Lipoprotein, putative (PP_0091), Pseudomonas putida

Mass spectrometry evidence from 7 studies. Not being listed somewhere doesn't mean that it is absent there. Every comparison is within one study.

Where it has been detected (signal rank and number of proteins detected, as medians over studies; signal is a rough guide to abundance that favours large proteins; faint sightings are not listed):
cultured cells  #1300 of 2000 (6 studies, 840 to 1700)

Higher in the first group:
Pseudomonas putida KT2440 wild-type cells carrying plasmid pTE518 | 1 g/L isoprenol vs glucose | 1.8× (n=2)
Pseudomonas putida KT2440 engineered strain 2595 | 48 h vs 8 h in deepwell plates | 4× (n=3)
Pseudomonas putida KT2440 engineered strain 2595 | 24 h vs 8 h in tubes | 7.9× (n=3)
Pseudomonas putida KT2440 engineered strain 2595 | 48 h vs 8 h in tubes | 4.9× (n=3)
Pseudomonas putida KT2440 CRISPRi strains engineered for isoprenol production | CRISPRi PP_0813+PP_0814+PP_0815 vs control strain | 2.4× (n=3)

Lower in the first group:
Pseudomonas putida KT2440 strain HGL0496 cultured in M9 glucose medium | isoprenol vs no isoprenol | 2.4× (n=3)